**Srm (Spermidine synthase), Mus musculus (entries 1 to 221 of 442)**

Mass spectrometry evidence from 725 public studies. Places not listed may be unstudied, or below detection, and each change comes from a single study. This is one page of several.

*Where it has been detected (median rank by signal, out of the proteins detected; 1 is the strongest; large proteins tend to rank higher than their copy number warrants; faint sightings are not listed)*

- neuroblastoma tumor | no. 89 of 8200 (2 studies, 76 to 100)
- IMG microglial cells | no. 160 of 7700 (2 studies, 120 to 200)
- pluripotent stem cells | no. 240 of 7000 (1 study)
- BMA3.1A7 cells | no. 220 of 5500 (1 study)
- late 2-cell embryo | no. 240 of 5200 (2 studies, 220 to 250)
- blood progenitor cells | no. 300 of 8300 (1 study)
- late 1-cell embryo | no. 240 of 5200 (2 studies)
- Neuro-2a cells | no. 280 of 5200 (4 studies, 94 to 390)
- pancreatic epithelial cells | no. 290 of 5400 (1 study)
- midbrain | no. 280 of 5100 (1 study)
- BV-2 cells | no. 310 of 6000 (5 studies, 150 to 420)
- tenocytes | no. 330 of 6200 (1 study)
- RAW264.7 cells | no. 310 of 5100 (4 studies, 210 to 490)
- CGR8 cells | no. 350 of 6000 (1 study)
- NCU10K cells | no. 270 of 3600 (1 study)
- somites | no. 400 of 7500 (1 study)
- NSC-34 cells | no. 370 of 6300 (1 study)
- activated T cells | no. 230 of 2300 (1 study)
- pancreas | no. 340 of 4800 (4 studies, 220 to 560)
- cardiac outflow tract | no. 380 of 6200 (1 study)
- MII oocytes | no. 300 of 3800 (4 studies, 230 to 400)
- Ba/F3 cells | no. 350 of 4900 (3 studies, 250 to 420)
- anterior presomitic mesoderm | no. 430 of 7500 (1 study)
- C2C12 cells | no. 390 of 6100 (2 studies, 380 to 410)
- gastruloids | no. 360 of 5000 (1 study)
- embryo | no. 380 of 5400 (2 studies, 340 to 420)
- activated B cells | no. 460 of 7800 (2 studies, 400 to 510)
- posterior presomitic mesoderm | no. 460 of 7400 (1 study)
- muscle satellite cells | no. 290 of 2700 (1 study)
- cytotoxic T cells | no. 460 of 6600 (5 studies, 430 to 490)
- head | no. 440 of 5800 (1 study)
- T-cell blasts | no. 380 of 4100 (1 study)
- 3T3-L1 adipocytes | no. 320 of 3000 (1 study)
- neural progenitor cells | no. 410 of 4600 (2 studies, 320 to 510)
- embryonic stem cells | no. 430 of 4900 (26 studies, middle half 340 to 580)
- Pfa1 cells | no. 410 of 4100 (1 study)
- CLU177 cells | no. 420 of 4100 (1 study)
- AML cells | no. 490 of 5600 (1 study)
- Paneth cells (Mus musculus with Salmonella enterica) | no. 440 of 4600 (1 study)
- hematopoietic progenitor cells | no. 540 of 6600 (1 study)
- Paneth cells | no. 450 of 4600 (1 study)
- forearm bone | no. 530 of 6400 (1 study)
- ML-1 cells | no. 560 of 7000 (1 study)
- pericytes | no. 500 of 5000 (1 study)
- N9 microglia | no. 560 of 6300 (1 study)
- E0771 cells | no. 550 of 6000 (1 study)
- activated CD4+ T cells | no. 480 of 4600 (2 studies, 450 to 520)
- thymus | no. 640 of 7800 (3 studies, 410 to 690)
- germinal vesicle oocytes | no. 450 of 3800 (2 studies, 350 to 540)
- morula | no. 360 of 2400 (4 studies, 240 to 510)
- embryonic fibroblasts | no. 520 of 4800 (26 studies, middle half 420 to 760)
- J774A.1 cells | no. 570 of 5900 (1 study)
- NIH-3T3 cells | no. 490 of 4300 (9 studies, middle half 470 to 940)
- C2C12 myoblasts | no. 320 of 1700 (1 study)
- paw skin | no. 660 of 6900 (2 studies, 590 to 730)
- blastocyst | no. 520 of 4200 (5 studies, 98 to 760)
- pelvis | no. 630 of 6100 (1 study)
- ovary | no. 670 of 6900 (2 studies, 440 to 910)
- iKras PDAC cells | no. 580 of 5100 (1 study)
- calvarial osteoblasts | no. 570 of 4800 (1 study)
- retinal progenitor cells | no. 570 of 4700 (1 study)
- preCFU-E bone marrow progenitors | no. 550 of 4400 (1 study)
- inhibitory forebrain neurons | no. 510 of 3800 (1 study)
- MPC3 cells | no. 420 of 2500 (1 study)
- lineage-negative bone marrow cells | no. 530 of 4000 (1 study)
- Hoxb8 progenitor cells | no. 580 of 4800 (1 study)
- immortalized bone marrow-derived macrophages | no. 560 of 4400 (5 studies, 150 to 960)
- CD8+ T cells | no. 690 of 6500 (15 studies, middle half 310 to 940)
- Pfa1 embryonic fibroblasts | no. 380 of 1900 (1 study)
- primary neurons | no. 830 of 9200 (1 study)
- cancer-associated fibroblasts | no. 640 of 5500 (1 study)
- calvaria | no. 580 of 4600 (1 study)
- neural stem cells | no. 520 of 3600 (4 studies, 470 to 800)
- LSK hematopoietic stem and progenitor cells | no. 340 of 1500 (1 study)
- leukemia stem cells | no. 680 of 6100 (2 studies, 180 to 1200)
- embryo head | no. 760 of 7400 (1 study)
- MEF cells | no. 640 of 5100 (1 study)
- immortalized macrophages | no. 530 of 3400 (2 studies, 520 to 540)
- CT26 cells | no. 420 of 2100 (1 study)
- embryonic cerebral cortex | no. 710 of 6200 (2 studies, 290 to 1100)
- LM3 cells | no. 690 of 5800 (1 study)
- fetal liver HSPCs | no. 560 of 3800 (1 study)
- bone marrow | no. 610 of 4400 (4 studies, 370 to 1400)
- B16-F10 cells | no. 790 of 7400 (1 study)
- 8-cell embryo | no. 400 of 1900 (4 studies, 200 to 480)
- pre-B cells | no. 520 of 3000 (2 studies, 360 to 670)
- mast cells | no. 770 of 6600 (1 study)
- visceral adipose tissue | no. 760 of 6300 (2 studies, 340 to 1200)
- mammary tumor cells | no. 510 of 2800 (2 studies, 410 to 620)
- lacrimal gland | no. 370 of 1500 (1 study)
- hippocampal neurons | no. 850 of 7300 (2 studies, 330 to 1400)
- MH22a cells | no. 800 of 6300 (1 study)
- 4-cell embryo | no. 420 of 1700 (4 studies, 230 to 480)
- spleen T cells | no. 580 of 3300 (1 study)
- thoracic aorta | no. 900 of 7900 (1 study)
- hepatoma cells | no. 940 of 8600 (1 study)
- cortical neurons | no. 720 of 4900 (9 studies, middle half 370 to 850)
- full-grown oocytes | no. 580 of 3200 (2 studies, 410 to 750)
- 2-cell embryo | no. 440 of 1800 (2 studies, 420 to 460)
- pancreatic cancer organoids | no. 730 of 5100 (1 study)
- natural killer cells | no. 710 of 4600 (2 studies, 410 to 1000)
- cortical neurons (Mus musculus with West Nile virus) | no. 730 of 4800 (1 study)
- microglia | no. 760 of 5200 (9 studies, middle half 590 to 1300)
- activated splenocytes | no. 750 of 5000 (1 study)
- femur | no. 650 of 3700 (2 studies, 600 to 700)
- lung adenocarcinoma cells | no. 790 of 5500 (1 study)
- subcutaneous adipose tissue | no. 850 of 6200 (2 studies, 480 to 1200)
- Hoxb8-FL cells | no. 550 of 2600 (1 study)
- lymph node T cells | no. 910 of 7000 (1 study)
- neocortex | no. 800 of 5100 (1 study)
- lung tumor-derived cells | no. 470 of 1800 (1 study)
- muscle stem cells | no. 850 of 5900 (2 studies, 680 to 1000)
- oocytes and preimplantation embryos | no. 570 of 2600 (1 study)
- blood plasma | no. 460 of 1700 (2 studies, 340 to 580)
- Hepa 1-6 cells | no. 890 of 6100 (2 studies, 850 to 920)
- CD4+ T cells | no. 880 of 6100 (9 studies, middle half 620 to 1600)
- gonadal white adipocytes | no. 990 of 7600 (1 study)
- peritoneal macrophages | no. 940 of 6800 (1 study)
- T cells | no. 830 of 5100 (4 studies, 360 to 1300)
- pancreatic cancer cells | no. 990 of 7100 (1 study)
- fibroblasts | no. 940 of 6400 (2 studies, 590 to 1300)
- preMegE bone marrow progenitors | no. 770 of 4200 (1 study)
- oocytes | no. 540 of 2000 (7 studies, 330 to 930)
- spinal cord neural stem cells | no. 880 of 5400 (1 study)
- bone marrow pro/pre-B cells | no. 780 of 4200 (1 study)
- spleen | no. 940 of 6100 (13 studies, middle half 670 to 1400)
- pancreatic islets | no. 930 of 5900 (5 studies, 290 to 2500)
- LLC cells | no. 900 of 5500 (1 study)
- periodontal ligament | no. 270 of 500 (1 study)
- cortico-hippocampal neurons | no. 750 of 3800 (1 study)
- brain interstitial fluid | no. 280 of 510 (1 study)
- gonadal adipose tissue | no. 980 of 6400 (1 study)
- cortical astrocytes | no. 760 of 3900 (2 studies, 410 to 1100)
- spinal cord macrophages | no. 1100 of 8400 (1 study)
- nucleus pulposus | no. 820 of 4300 (1 study)
- sciatic nerve | no. 920 of 5500 (6 studies, 630 to 1300)
- cortical cultures (Mus musculus with Human alphaherpesvirus 1) | no. 800 of 4100 (1 study)
- 1-cell embryo | no. 560 of 2000 (2 studies, 540 to 590)
- astrocytes | no. 1000 of 6800 (2 studies, 910 to 1200)
- small cell lung cancer cells | no. 970 of 5700 (1 study)
- primary myoblasts | no. 920 of 5000 (2 studies, 330 to 1500)
- osteoclasts | no. 750 of 3400 (1 study)
- lung fibroblasts | no. 1100 of 7100 (1 study)
- cortical cultures | no. 860 of 4200 (1 study)
- macrophages | no. 980 of 5500 (2 studies, 800 to 1200)
- jejunum | no. 980 of 5400 (3 studies, 820 to 1200)
- subcutaneous white adipose tissue | no. 1000 of 6100 (3 studies, 620 to 1200)
- skin | no. 690 of 2600 (4 studies, 630 to 1300)
- mIMCD-3 cells | no. 970 of 5100 (2 studies, 550 to 1400)
- metaphase II oocytes | no. 550 of 1600 (1 study)
- MutuDC cells | no. 1100 of 6400 (1 study)
- submandibular gland | no. 850 of 3900 (1 study)
- sublingual gland | no. 860 of 3900 (1 study)
- prostate | no. 760 of 3100 (2 studies, 760 to 770)
- striatum | no. 1000 of 5400 (8 studies, middle half 820 to 1500)
- naive CD8+ T cells | no. 960 of 4700 (2 studies, 890 to 1000)
- preosteoclasts | no. 1000 of 5600 (1 study)
- large intestine | no. 1200 of 7300 (1 study)
- skin fibroblasts | no. 1000 of 5400 (1 study)
- stomach | no. 1200 of 7700 (3 studies, 780 to 1300)
- Y1 cells | no. 830 of 3400 (1 study)
- lens | no. 800 of 3100 (2 studies, 680 to 920)
- forepaw | no. 860 of 3500 (1 study)
- granulosa cells | no. 830 of 3200 (1 study)
- cortex | no. 950 of 4200 (3 studies, 310 to 1100)
- peripheral nerve | no. 800 of 2900 (1 study)
- primary hepatocytes | no. 1000 of 4900 (2 studies, 670 to 1400)
- bone marrow neutrophils | no. 910 of 3700 (4 studies, 290 to 1700)
- TtT/GF cells | no. 660 of 2000 (1 study)
- AML12 cells | no. 960 of 4100 (3 studies, 400 to 1000)
- C2C12 myotubes | no. 920 of 3700 (4 studies, 460 to 1600)
- lens fiber cells | no. 730 of 2300 (1 study)
- mixed forebrain culture | no. 880 of 3300 (1 study)
- corpus callosum | no. 1100 of 5100 (2 studies, 850 to 1400)
- hypothalamus | no. 970 of 3900 (9 studies, middle half 940 to 1200)
- small intestine | no. 1200 of 6000 (2 studies, 640 to 1800)
- bone marrow monocytes | no. 1000 of 4100 (1 study)
- lung tumor | no. 1100 of 5000 (2 studies, 1100 to 1200)
- spinal cord | no. 920 of 3300 (5 studies, 790 to 1400)
- lymph node fibroblastic reticular cells | no. 860 of 2800 (1 study)
- intestinal crypts | no. 1100 of 4100 (1 study)
- cardiac endothelial cells | no. 770 of 2100 (1 study)
- MIN6 cells | no. 1300 of 5600 (2 studies, 580 to 1900)
- hippocampal slice culture | no. 710 of 1800 (1 study)
- back skin | no. 1000 of 3600 (1 study)
- brainstem | no. 1200 of 5000 (2 studies, 790 to 1600)
- cultured microglia | no. 1400 of 7000 (1 study)
- RAW264.7 cells (Mus musculus with Streptococcus suis) | no. 910 of 2800 (1 study)
- adipose tissue | no. 1400 of 6500 (1 study)
- bEnd.3 cells | no. 1300 of 5300 (2 studies, 820 to 1700)
- dentate gyrus | no. 1100 of 3800 (2 studies, 410 to 1700)
- splenic red pulp macrophages | no. 1400 of 6400 (1 study)
- Th2 cells | no. 1500 of 7200 (2 studies, 570 to 2500)
- hematopoietic stem cells | no. 710 of 1500 (3 studies, 690 to 940)
- liver | no. 1300 of 4800 (85 studies, middle half 1000 to 1600)
- B16 cells | no. 1400 of 5600 (1 study)
- hippocampus | no. 1200 of 4400 (39 studies, middle half 910 to 1500)
- monocytic MDSCs | no. 790 of 1900 (1 study)
- GT1-7 cells | no. 1100 of 3700 (1 study)
- reticulocytes | no. 820 of 2000 (1 study)
- epididymal white adipose tissue | no. 1300 of 4800 (5 studies, 920 to 1800)
- aorta | no. 1200 of 4000 (4 studies, 820 to 1400)
- tail tendon | no. 900 of 2300 (1 study)
- reprogrammed hepatocytes | no. 1200 of 3800 (1 study)
- γδT17 cells | no. 1500 of 6100 (1 study)
- naive CD4+ T cells | no. 1200 of 3800 (3 studies, 1000 to 2400)
- marginal zone B cells | no. 1300 of 4900 (1 study)
- bone marrow-derived macrophages | no. 1100 of 3600 (13 studies, middle half 940 to 1200)
- splenic marginal zone B cells | no. 1300 of 4900 (1 study)
- brain | no. 1400 of 5000 (42 studies, middle half 870 to 1600)
- kidney medullary cells | no. 1300 of 4200 (1 study)
- spleen B cells | no. 1500 of 5900 (2 studies, 1400 to 1600)
- renal proximal tubule cells | no. 890 of 2000 (1 study)
- lung neutrophils | no. 1200 of 4000 (2 studies, 1000 to 1500)
- Hoxb8-derived macrophages | no. 1400 of 5100 (2 studies, 850 to 2000)
- cerebellum | no. 1500 of 5500 (9 studies, middle half 1200 to 1600)
- tibialis anterior muscle | no. 1100 of 3000 (1 study)
- glomeruli | no. 2000 of 9700 (1 study)
- peritoneal exudate cells | no. 1400 of 4700 (1 study)
- colon | no. 1300 of 3700 (10 studies, middle half 1100 to 1600)
- B cells | no. 1700 of 6800 (2 studies, 1300 to 2100)